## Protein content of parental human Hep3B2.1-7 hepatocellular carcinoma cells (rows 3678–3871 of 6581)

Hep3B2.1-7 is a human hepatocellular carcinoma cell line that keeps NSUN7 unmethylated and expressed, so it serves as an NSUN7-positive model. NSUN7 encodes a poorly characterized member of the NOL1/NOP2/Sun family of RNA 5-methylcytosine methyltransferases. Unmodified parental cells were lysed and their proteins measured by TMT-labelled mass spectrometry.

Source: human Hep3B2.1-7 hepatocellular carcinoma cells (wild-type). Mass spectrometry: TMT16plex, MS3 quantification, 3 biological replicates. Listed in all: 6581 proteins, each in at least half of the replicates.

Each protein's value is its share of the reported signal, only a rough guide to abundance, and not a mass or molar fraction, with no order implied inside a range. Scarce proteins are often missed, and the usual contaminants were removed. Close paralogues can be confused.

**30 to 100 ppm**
Gene name,Accession,Protein
AASDHPPT,Q9NRN7,L-aminoadipate-semialdehyde dehydrogenase-phosphopantetheinyl transferase
ACOT8,O14734,Acyl-coenzyme A thioesterase 8
ALG5,Q9Y673,Dolichyl-phosphate beta-glucosyltransferase
ANKMY2,Q8IV38,Ankyrin repeat and MYND domain-containing protein 2
ARGLU1,Q9NWB6,Arginine and glutamate-rich protein 1
ARL6IP4,Q66PJ3,ADP-ribosylation factor-like protein 6-interacting protein 4
ASRGL1,Q7L266,Isoaspartyl peptidase/L-asparaginase
ATP1B3,P54709,Sodium/potassium-transporting ATPase subunit beta-3
ATP5IF1,Q9UII2,"ATPase inhibitor, mitochondrial"
ATP6AP2,O75787,Renin receptor
ATP6V0A2,Q9Y487,V-type proton ATPase 116 kDa subunit a 2
BCL2L13,Q9BXK5,Bcl-2-like protein 13
BLOC1S1,P78537,Biogenesis of lysosome-related organelles complex 1 subunit 1
BLTP3B,A0JNW5,Bridge-like lipid transfer protein family member 3B
BNIP1,Q12981,Vesicle transport protein SEC20
CASP8,Q14790,Caspase-8
CBR3,O75828,Carbonyl reductase [NADPH] 3
CCDC25,Q86WR0,Coiled-coil domain-containing protein 25
CCNH,P51946,Cyclin-H
CD47,Q08722,Leukocyte surface antigen CD47
CD55,P08174,Complement decay-accelerating factor
CDC20,Q12834,Cell division cycle protein 20 homolog
CDCP1,Q9H5V8,CUB domain-containing protein 1
CHEK2,O96017,Serine/threonine-protein kinase Chk2
CHM,P24386,Rab proteins geranylgeranyltransferase component A 1
CHMP4C,Q96CF2,Charged multivesicular body protein 4c
CLN5,O75503,Bis(monoacylglycero)phosphate synthase CLN5
COBL,O75128,Protein cordon-bleu
COPS7A,Q9UBW8,COP9 signalosome complex subunit 7a
COX17,Q14061,Cytochrome c oxidase copper chaperone
CRTC1,Q6UUV9,CREB-regulated transcription coactivator 1
CTNND2,Q9UQB3,Catenin delta-2
CUTA,O60888,Protein CutA
CYGB,Q8WWM9,Cytoglobin
DCK,P27707,Deoxycytidine kinase
DCTPP1,Q9H773,dCTP pyrophosphatase 1
DDX31,Q9H8H2,ATP-dependent DNA helicase DDX31
DDX55,Q8NHQ9,ATP-dependent RNA helicase DDX55
DENND2B,P78524,DENN domain-containing protein 2B
DHODH,Q02127,"Dihydroorotate dehydrogenase (quinone), mitochondrial"
DHRS7B,Q6IAN0,Dehydrogenase/reductase SDR family member 7B
DNAJC5,Q9H3Z4,DnaJ homolog subfamily C member 5
DNMBP,Q6XZF7,Dynamin-binding protein
DRAP1,Q14919,Dr1-associated corepressor
EARS2,Q5JPH6,"Nondiscriminating glutamyl-tRNA synthetase EARS2, mitochondrial"
EHHADH,Q08426,Peroxisomal bifunctional enzyme
EIF4E2,O60573,Eukaryotic translation initiation factor 4E type 2
EPB41L5,Q9HCM4,Band 4.1-like protein 5
ESS2,Q96DF8,Splicing factor ESS-2 homolog
EXOSC5,Q9NQT4,Exosome complex component RRP46
F10,P00742,Coagulation factor X
FAT1,Q14517,Protocadherin Fat 1
FNTA,P49354,Protein farnesyltransferase/geranylgeranyltransferase type-1 subunit alpha
FOCAD,Q5VW36,Focadhesin
FTSJ1,Q9UET6,tRNA (cytidine(32)/guanosine(34)-2'-O)-methyltransferase
GALM,Q96C23,Galactose mutarotase
GAS6,Q14393,Growth arrest-specific protein 6
GLE1,Q53GS7,mRNA export factor GLE1
GSK3B,P49841,Glycogen synthase kinase-3 beta
GTF2H1,P32780,General transcription factor IIH subunit 1
GTF2H3,Q13889,General transcription factor IIH subunit 3
GTPBP3,Q969Y2,"5-taurinomethyluridine-[tRNA] synthase subunit GTPB3, mitochondrial"
H1-2,P16403,Histone H1.2
HDAC6,Q9UBN7,Protein deacetylase HDAC6
HEBP1,Q9NRV9,Heme-binding protein 1
HOOK2,Q96ED9,Protein Hook homolog 2
HPN,P05981,Serine protease hepsin
HSD17B8,Q92506,(3R)-3-hydroxyacyl-CoA dehydrogenase
IBA57,Q5T440,"Iron-sulfur cluster assembly factor IBA57, mitochondrial"
IMPDH1,P20839,Inosine-5'-monophosphate dehydrogenase 1
INTS14,Q96SY0,Integrator complex subunit 14
JPT2,Q9H910,Jupiter microtubule associated homolog 2
KHDC4,Q7Z7F0,KH homology domain-containing protein 4
KIF13A,Q9H1H9,Kinesin-like protein KIF13A
KIFC3,Q9BVG8,Kinesin-like protein KIFC3
KNSTRN,Q9Y448,Small kinetochore-associated protein
LPGAT1,Q92604,Acyl-CoA:lysophosphatidylglycerol acyltransferase 1
LSM14A,Q8ND56,Protein LSM14 homolog A
MAD2L1,Q13257,Mitotic spindle assembly checkpoint protein MAD2A
MAN1B1,Q9UKM7,"Endoplasmic reticulum mannosyl-oligosaccharide 1,2-alpha-mannosidase"
MAP3K7,O43318,Mitogen-activated protein kinase kinase kinase 7
MCEE,Q96PE7,"Methylmalonyl-CoA epimerase, mitochondrial"
MECR,Q9BV79,"Enoyl-[acyl-carrier-protein] reductase, mitochondrial"
MED24,O75448,Mediator of RNA polymerase II transcription subunit 24
MGMT,P16455,Methylated-DNA--protein-cysteine methyltransferase
MGST3,O14880,"Glutathione S-transferase 3, mitochondrial"
MINK1,Q8N4C8,Misshapen-like kinase 1
MKRN2,Q9H000,E3 ubiquitin-protein ligase makorin-2
MLST8,Q9BVC4,Target of rapamycin complex subunit LST8
MRPL23,Q16540,Large ribosomal subunit protein uL23m
MRPL41,Q8IXM3,Large ribosomal subunit protein mL41
MTG1,Q9BT17,Mitochondrial ribosome-associated GTPase 1
MTIF3,Q9H2K0,"Translation initiation factor IF-3, mitochondrial"
MTPN,P58546,Myotrophin
MVK,Q03426,Mevalonate kinase
MYO19,Q96H55,Unconventional myosin-XIX
NDUFS7,O75251,"NADH dehydrogenase [ubiquinone] iron-sulfur protein 7, mitochondrial"
NECAP2,Q9NVZ3,Adaptin ear-binding coat-associated protein 2
NEMF,O60524,Ribosome quality control complex subunit NEMF
NF2,P35240,Merlin
NFX1,Q12986,Transcriptional repressor NF-X1
NOL7,Q9UMY1,U3 small nucleolar RNA-associated protein NOL7
NOTCH2,Q04721,Neurogenic locus notch homolog protein 2
NUDCD2,Q8WVJ2,NudC domain-containing protein 2
NUP58,Q9BVL2,Nucleoporin p58/p45
OAS3,Q9Y6K5,2'-5'-oligoadenylate synthase 3
OGFOD1,Q8N543,Prolyl 3-hydroxylase OGFOD1
OSGEP,Q9NPF4,tRNA N6-adenosine threonylcarbamoyltransferase
PAIP1,Q9H074,Polyadenylate-binding protein-interacting protein 1
PARP2,Q9UGN5,Poly [ADP-ribose] polymerase 2
PCF11,O94913,Pre-mRNA cleavage complex 2 protein Pcf11
PDXP,Q96GD0,Chronophin
PFKM,P08237,"ATP-dependent 6-phosphofructokinase, muscle type"
PHF2,O75151,Lysine-specific demethylase PHF2
PHPT1,Q9NRX4,14 kDa phosphohistidine phosphatase
PIGU,Q9H490,GPI-anchor transamidase component PIGU
PIK3C3,Q8NEB9,Phosphatidylinositol 3-kinase catalytic subunit type 3
PIP4P1,Q86T03,"Type 1 phosphatidylinositol 4,5-bisphosphate 4-phosphatase"
PKN1,Q16512,Serine/threonine-protein kinase N1
PLCB1,Q9NQ66,"1-phosphatidylinositol 4,5-bisphosphate phosphodiesterase beta-1"
PLCB4,Q15147,"1-phosphatidylinositol 4,5-bisphosphate phosphodiesterase beta-4"
PLEKHG3,A1L390,Pleckstrin homology domain-containing family G member 3
POLD3,Q15054,DNA polymerase delta subunit 3
POLR3C,Q9BUI4,DNA-directed RNA polymerase III subunit RPC3
PPP1R9B,Q96SB3,Neurabin-2
PPP2R5C,Q13362,Serine/threonine-protein phosphatase 2A 56 kDa regulatory subunit gamma isoform
PPP2R5E,Q16537,Serine/threonine-protein phosphatase 2A 56 kDa regulatory subunit epsilon isoform
PRIM2,P49643,DNA primase large subunit
PRPSAP2,O60256,Phosphoribosyl pyrophosphate synthase-associated protein 2
PTGR1,Q14914,Prostaglandin reductase 1
PTPN2,P17706,Tyrosine-protein phosphatase non-receptor type 2
PYCR3,Q53H96,Pyrroline-5-carboxylate reductase 3
RAB33B,Q9H082,Ras-related protein Rab-33B
RALGAPB,Q86X10,Ral GTPase-activating protein subunit beta
RAP2B,P61225,Ras-related protein Rap-2b
RASSF7,Q02833,Ras association domain-containing protein 7
RBFOX1,Q9NWB1,RNA binding protein fox-1 homolog 1
RBMX2,Q9Y388,"RNA-binding motif protein, X-linked 2"
RBPMS,Q93062,RNA-binding protein with multiple splicing
RPIA,P49247,Ribose-5-phosphate isomerase
RPUSD3,Q6P087,Mitochondrial mRNA pseudouridine synthase RPUSD3
RRAGA,Q7L523,Ras-related GTP-binding protein A
RXRA,P19793,Retinoic acid receptor RXR-alpha
SCAMP4,Q969E2,Secretory carrier-associated membrane protein 4
SCFD2,Q8WU76,Sec1 family domain-containing protein 2
SCO1,O75880,"Protein SCO1 homolog, mitochondrial"
SETDB1,Q15047,Histone-lysine N-methyltransferase SETDB1
SH3BGRL3,Q9H299,SH3 domain-binding glutamic acid-rich-like protein 3
SLC20A2,Q08357,Sodium-dependent phosphate transporter 2
SLC25A12,O75746,"Electrogenic aspartate/glutamate antiporter SLC25A12, mitochondrial"
SLC25A19,Q9HC21,Mitochondrial thiamine pyrophosphate carrier
SLC30A9,Q6PML9,"Proton-coupled zinc antiporter SLC30A9, mitochondrial"
SLC4A2,P04920,Anion exchange protein 2
SNIP1,Q8TAD8,Smad nuclear-interacting protein 1
SNX17,Q15036,Sorting nexin-17
SNX33,Q8WV41,Sorting nexin-33
SORBS2,O94875,Sorbin and SH3 domain-containing protein 2
SPAG1,Q07617,Sperm-associated antigen 1
SQLE,Q14534,Squalene monooxygenase
SRC,P12931,Proto-oncogene tyrosine-protein kinase Src
STRIP1,Q5VSL9,Striatin-interacting protein 1
STX16,O14662,Syntaxin-16
STX18,Q9P2W9,Syntaxin-18
STXBP1,P61764,Syntaxin-binding protein 1
SUGP1,Q8IWZ8,SURP and G-patch domain-containing protein 1
TACC2,O95359,Transforming acidic coiled-coil-containing protein 2
TADA3,O75528,Transcriptional adapter 3
TAOK3,Q9H2K8,Serine/threonine-protein kinase TAO3
TCIRG1,Q13488,V-type proton ATPase 116 kDa subunit a 3
TEFM,Q96QE5,"Transcription elongation factor, mitochondrial"
TIMMDC1,Q9NPL8,"Complex I assembly factor TIMMDC1, mitochondrial"
TMEM30A,Q9NV96,Cell cycle control protein 50A
TMEM70,Q9BUB7,"Transmembrane protein 70, mitochondrial"
TMSB4X,P62328,Thymosin beta-4
TMT1A,Q9H8H3,Thiol S-methyltransferase TMT1A
TOM1L1,O75674,TOM1-like protein 1
TRIM5,Q9C035,Tripartite motif-containing protein 5
TTC27,Q6P3X3,Tetratricopeptide repeat protein 27
TTC4,O95801,Tetratricopeptide repeat protein 4
UBE2C,O00762,Ubiquitin-conjugating enzyme E2 C
UBQLN2,Q9UHD9,Ubiquilin-2
UBXN6,Q9BZV1,UBX domain-containing protein 6
UFC1,Q9Y3C8,Ubiquitin-fold modifier-conjugating enzyme 1
UNK,Q9C0B0,RING finger protein unkempt homolog
USP3,Q9Y6I4,Ubiquitin carboxyl-terminal hydrolase 3
USP32,Q8NFA0,Ubiquitin carboxyl-terminal hydrolase 32
VPS39,Q96JC1,Vam6/Vps39-like protein
VTI1B,Q9UEU0,Vesicle transport through interaction with t-SNAREs homolog 1B
WASF2,Q9Y6W5,Actin-binding protein WASF2
WDR55,Q9H6Y2,WD repeat-containing protein 55
WDR89,Q96FK6,WD repeat-containing protein 89
ZNF195,O14628,Zinc finger protein 195
ZNF451,Q9Y4E5,E3 SUMO-protein ligase ZNF451
ZNF768,Q9H5H4,Zinc finger protein 768